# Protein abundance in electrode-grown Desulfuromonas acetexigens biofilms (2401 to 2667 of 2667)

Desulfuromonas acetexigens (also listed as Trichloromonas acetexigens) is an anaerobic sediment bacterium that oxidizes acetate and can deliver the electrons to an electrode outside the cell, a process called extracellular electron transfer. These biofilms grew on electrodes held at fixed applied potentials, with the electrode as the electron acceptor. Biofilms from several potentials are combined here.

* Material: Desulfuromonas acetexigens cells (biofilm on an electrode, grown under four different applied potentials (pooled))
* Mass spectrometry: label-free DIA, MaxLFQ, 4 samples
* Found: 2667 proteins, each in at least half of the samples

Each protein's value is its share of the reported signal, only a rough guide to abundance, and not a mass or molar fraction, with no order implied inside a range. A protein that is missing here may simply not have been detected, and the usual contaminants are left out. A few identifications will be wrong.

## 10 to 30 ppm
* cbiQ Cobalt ECF transporter T component CbiQ
* cobM Precorrin-4 C(11)-methyltransferase
* cobS Adenosylcobinamide-GDP ribazoletransferase
* FL622_00875 DUF4105 domain-containing protein
* FL622_01580 Helix-turn-helix domain-containing protein
* FL622_02915 Phosphate ABC transporter ATP-binding protein
* FL622_04495 FemAB family PEP-CTERM system-associated protein
* FL622_05310 NAD-dependent epimerase/dehydratase family protein
* FL622_05855 Nucleotidyltransferase domain-containing protein
* FL622_06900 Class I SAM-dependent methyltransferase
* FL622_07435 Hydrogenase maturation protease
* FL622_09955 Smr/MutS family protein
* FL622_10145 DUF2232 domain-containing protein
* FL622_10430 DUF4405 domain-containing protein
* FL622_10580 PilZ domain-containing protein
* FL622_10790 Metal-sensitive transcriptional regulator
* FL622_12760 Tetratricopeptide repeat protein
* FL622_12865 CooT family nickel-binding protein
* FL622_13660 HesA/MoeB/ThiF family protein
* FL622_13930 Glycosyl transferase
* FL622_14975 DUF3375 domain-containing protein
* FL622_15430 YbaK/EbsC family protein
* FL622_15585 Response regulator
* FL622_16400 Lipoprotein
* FL622_16825 Prevent host death protein Phd antitoxin
* FL622_17250 Antitoxin
* truC tRNA pseudouridine(65) synthase TruC

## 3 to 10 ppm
* aat Leucyl/phenylalanyl-tRNA--protein transferase
* arsB ACR3 family arsenite efflux transporter
* blaOXA Beta-lactamase
* cbiA Cobyrinate a,c-diamide synthase
* coaE Dephospho-CoA kinase
* cobJ Precorrin-3B C(17)-methyltransferase
* cysD Sulfate adenylyltransferase subunit 2
* cysH Adenosine 5'-phosphosulfate reductase
* cysN Sulfate adenylyltransferase subunit 1
* dmeF CDF family Co(II)/Ni(II) efflux transporter DmeF
* dtd D-aminoacyl-tRNA deacylase
* fdhD Multifunctional fusion protein
* FL622_00005 Uncharacterized protein
* FL622_00020 Chromosomal replication initiator protein DnaA
* FL622_00040 TolC family protein
* FL622_00085 YkgJ family cysteine cluster protein
* FL622_00120 Uncharacterized protein
* FL622_00165 HAD family phosphatase
* FL622_00225 PAS domain S-box protein
* FL622_00265 DUF2281 domain-containing protein
* FL622_00295 ABC transporter permease
* FL622_00310 CopG family transcriptional regulator
* FL622_00355 MFS transporter
* FL622_00380 Arginyltransferase
* FL622_00640 Right handed beta helix domain-containing protein
* FL622_00950 TetR/AcrR family transcriptional regulator
* FL622_00960 4'-phosphopantetheinyl transferase superfamily protein
* FL622_01110 Tetratricopeptide repeat protein
* FL622_01495 Antitoxin
* FL622_01500 DUF4236 domain-containing protein
* FL622_01615 Alpha/beta hydrolase
* FL622_01810 TolC family protein
* FL622_01850 Uncharacterized protein
* FL622_01855 Response regulator
* FL622_01965 Response regulator
* FL622_02045 Thioredoxin domain-containing protein
* FL622_02075 Pseudouridine synthase
* FL622_02345 PH domain-containing protein
* FL622_02350 M48 family metalloprotease
* FL622_02465 DUF503 domain-containing protein
* FL622_02655 Site-specific integrase
* FL622_02685 Replication protein
* FL622_02840 ABC transporter permease
* FL622_02925 ABC transporter permease subunit
* FL622_03055 Flagellar assembly protein FliH/Type III secretion system HrpE domain-containing protein
* FL622_03170 Flagellar basal body protein
* FL622_03225 IPT/TIG domain-containing protein
* FL622_03250 Glycine betaine/L-proline ABC transporter ATP-binding protein
* FL622_03295 YbfB/YjiJ family MFS transporter
* FL622_03530 DUF4124 domain-containing protein
* FL622_03640 Curli production assembly/transport component CsgG
* FL622_03730 DUF2835 family protein
* FL622_03930 Aminotransferase class I/II-fold pyridoxal phosphate-dependent enzyme
* FL622_04065 Methyltransferase
* FL622_04080 DmsE family decaheme c-type cytochrome
* FL622_04540 Glycosyltransferase family 2 protein
* FL622_04650 TIGR03790 family protein
* FL622_04750 Methyltransferase domain-containing protein
* FL622_04945 YedE-related selenium metabolism membrane protein
* FL622_05025 protein-tyrosine-phosphatase
* FL622_05085 Site-specific integrase
* FL622_05090 Tyrosine-type recombinase/integrase
* FL622_05135 Restriction endonuclease
* FL622_05485 Isoprenylcysteine carboxylmethyltransferase family protein
* FL622_05575 Radical SAM protein
* FL622_05595 Baseplate protein J-like domain-containing protein
* FL622_05610 Phage tail protein
* FL622_05615 Phage late control D family protein
* FL622_05630 Phage tail protein
* FL622_05640 Phage tail assembly protein
* FL622_05675 DUF4157 domain-containing protein
* FL622_05695 Serine/threonine protein phosphatase
* FL622_05735 DEAD/DEAH box helicase
* FL622_05740 Addiction module protein
* FL622_05745 Type II toxin-antitoxin system RelE/ParE family toxin
* FL622_05750 Type II toxin-antitoxin system RelE/ParE family toxin
* FL622_05925 NAD(P)/FAD-dependent oxidoreductase
* FL622_06530 AbrB/MazE/SpoVT family DNA-binding domain-containing protein
* FL622_06570 DUF1963 domain-containing protein
* FL622_06635 VOC domain-containing protein
* FL622_06735 TVP38/TMEM64 family protein
* FL622_06755 Radical SAM protein
* FL622_06870 Chalcone isomerase domain-containing protein
* FL622_06895 DUF1365 domain-containing protein
* FL622_07175 TNase-like domain-containing protein
* FL622_07500 Phosphatidylserine/phosphatidylglycerophosphate/ cardiolipin synthase family protein
* FL622_07540 Cobalamin biosynthesis protein CbiM
* FL622_07810 MATE family efflux transporter
* FL622_07930 ApeA N-terminal domain-containing protein
* FL622_08035 DUF1104 domain-containing protein
* FL622_08095 NusG domain II-containing protein
* FL622_08540 Uncharacterized protein
* FL622_08595 PbpA
* FL622_08820 Acyl-CoA thioesterase
* FL622_08840 Dinitrogenase iron-molybdenum cofactor biosynthesis domain-containing protein
* FL622_08985 DEAD/DEAH box helicase
* FL622_09115 DUF4105 domain-containing protein
* FL622_09195 TRAP transporter small permease protein
* FL622_09200 TRAP transporter large permease protein
* FL622_09210 TRAP transporter small permease protein
* FL622_09575 Metallopeptidase family protein
* FL622_09630 DUF3828 domain-containing protein
* FL622_09715 ABC transporter substrate-binding protein
* FL622_09915 YjbQ family protein
* FL622_10290 Right-handed parallel beta-helix repeat-containing protein
* FL622_10350 Cobalamin-binding protein
* FL622_10650 HAMP domain-containing protein
* FL622_10700 DoxX family protein
* FL622_10850 Efflux RND transporter permease subunit
* FL622_10855 Efflux RND transporter periplasmic adaptor subunit
* FL622_10875 DNA metabolism protein
* FL622_10880 Putative DNA modification/repair radical SAM protein
* FL622_10945 Glycosyltransferase 2-like domain-containing protein
* FL622_11090 KamA family radical SAM protein
* FL622_11130 Peptide-binding protein
* FL622_11135 ABC transporter permease
* FL622_11325 Transporter
* FL622_11395 DUF721 domain-containing protein
* FL622_11415 Permease
* FL622_11700 Uncharacterized protein
* FL622_11725 DNA-binding protein
* FL622_11765 cysteine desulfurase
* FL622_11930 6-bladed beta-propeller
* FL622_11970 Alkaline phosphatase family protein
* FL622_12070 Cell division protein ZapA
* FL622_12135 Acyltransferase family protein
* FL622_12170 GreA/GreB family elongation factor
* FL622_12270 Peptidoglycan DD-metalloendopeptidase family protein
* FL622_12420 DUF6680 domain-containing protein
* FL622_12425 Trypsin-like serine protease
* FL622_12455 Uncharacterized protein
* FL622_12545 MFS transporter
* FL622_12750 tRNA1(Val) (Adenine(37)-N6)-methyltransferase
* FL622_12815 Transposase
* FL622_12890 Type II toxin-antitoxin system RelE/ParE family toxin
* FL622_12910 DUF1640 domain-containing protein
* FL622_13305 Uncharacterized protein
* FL622_13425 Radical SAM protein
* FL622_13455 Choice-of-anchor F family protein
* FL622_13515 Uncharacterized protein
* FL622_13650 Antitoxin
* FL622_13665 MoaD/ThiS family protein
* FL622_13720 Uncharacterized protein
* FL622_13755 Uncharacterized protein
* FL622_13800 Glutamate synthase
* FL622_13985 Nucleotidyl transferase AbiEii/AbiGii toxin family protein
* FL622_14055 HEPN domain-containing protein
* FL622_14115 Antitoxin
* FL622_14135 Uncharacterized protein
* FL622_14170 Antitoxin
* FL622_14185 DUF2384 domain-containing protein
* FL622_14565 DNRLRE domain-containing protein
* FL622_14755 PASTA domain-containing protein
* FL622_14805 UPF0102 protein FL622_14805
* FL622_15000 DUF3524 domain-containing protein
* FL622_15130 Probable membrane transporter protein
* FL622_15170 Phosphatidylglycerophosphatase A
* FL622_15330 Type II toxin-antitoxin system HigB family toxin
* FL622_15335 Transcriptional regulator
* FL622_15340 BrnA antitoxin family protein
* FL622_15370 Rhomboid family intramembrane serine protease
* FL622_15400 BcpO-related WXXGXW repeat protein
* FL622_15455 ABC transporter substrate-binding protein
* FL622_15490 Trimeric intracellular cation channel family protein
* FL622_15730 Alpha/beta fold hydrolase
* FL622_15790 YwbE family protein
* FL622_16080 Peptidyl-prolyl cis-trans isomerase
* FL622_16220 DUF4878 domain-containing protein
* FL622_16365 EAL domain-containing protein
* FL622_16375 Doubled CXXCH motif domain-containing protein
* FL622_16420 Cytochrome C
* FL622_16425 Uncharacterized protein
* FL622_16700 ABC transporter permease
* FL622_16830 Type II toxin-antitoxin system RelE/ParE family toxin
* FL622_16935 Corrinoid adenosyltransferase
* FL622_16950 Sirohydrochlorin cobaltochelatase
* FL622_16970 Ankyrin repeat domain-containing protein
* FL622_17175 Uncharacterized protein
* FL622_17205 IS66 family transposase
* flgK Flagellar hook-associated protein 1
* flgL Flagellar hook-associated protein 3
* fliJ Flagellar FliJ protein
* folK 2-amino-4-hydroxy-6-hydroxymethyldihydropteridine pyrophosphokinase
* ftsQ Cell division protein FtsQ
* hemW Heme chaperone HemW
* lipA Lipoyl synthase
* lpxC UDP-3-O-acyl-N-acetylglucosamine deacetylase
* lspA Lipoprotein signal peptidase
* mntP Putative manganese efflux pump MntP
* mtgA Biosynthetic peptidoglycan transglycosylase
* pstA Phosphate transport system permease protein PstA
* recJ Single-stranded-DNA-specific exonuclease RecJ
* recO DNA repair protein RecO
* rimI [Ribosomal protein S18]-alanine N-acetyltransferase
* rqcH Rqc2 homolog RqcH
* ubiX Flavin prenyltransferase UbiX
* uvsE UV DNA damage repair endonuclease UvsE
* xerC Tyrosine recombinase XerC
* xseB Exodeoxyribonuclease 7 small subunit

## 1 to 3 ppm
* FL622_00880 Alpha/beta fold hydrolase
* FL622_01335 Probable membrane transporter protein
* FL622_02250 DUF2336 domain-containing protein
* FL622_02660 DUF2489 domain-containing protein
* FL622_02835 ABC transporter ATP-binding protein
* FL622_03305 Pilus assembly protein
* FL622_04845 Four helix bundle protein
* FL622_05315 Uncharacterized protein
* FL622_05625 Uncharacterized protein
* FL622_05730 SWIM-type domain-containing protein
* FL622_06420 IS3 family transposase
* FL622_06455 DUF2384 domain-containing protein
* FL622_06470 Site-specific integrase
* FL622_07355 Diguanylate cyclase
* FL622_07755 SH3 domain-containing protein
* FL622_08930 Prevent-host-death protein
* FL622_09140 Carboxypeptidase regulatory-like domain-containing protein
* FL622_09235 Uncharacterized protein
* FL622_09445 LysM peptidoglycan-binding domain-containing protein
* FL622_09600 AEC family transporter
* FL622_11730 Uncharacterized protein
* FL622_12320 ABC transporter substrate-binding protein
* FL622_12485 TRAP transporter large permease protein
* FL622_12765 Flippase-like domain-containing protein
* FL622_13410 Uncharacterized protein
* FL622_16325 DEAD/DEAH box helicase
* FL622_16640 Archease
* FL622_16975 Uncharacterized protein
* flgC Flagellar basal-body rod protein FlgC
* pgaB Poly-beta-1,6-N-acetyl-D-glucosamine N-deacetylase PgaB
* rlpA Endolytic peptidoglycan transglycosylase RlpA
* rnpA Ribonuclease P protein component

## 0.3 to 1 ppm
* clpS ATP-dependent Clp protease adapter protein ClpS
* FL622_01135 Radical SAM protein
* FL622_02155 Uncharacterized protein
* FL622_04165 Chromosomal replication initiator protein DnaA
* FL622_09515 Energy-coupling factor transporter transmembrane protein EcfT
* FL622_13795 glutamate synthase (NADPH)
* FL622_13915 DUF4212 domain-containing protein
* FL622_15800 GATA-type domain-containing protein
* pgaD Poly-beta-1,6-N-acetyl-D-glucosamine biosynthesis protein PgaD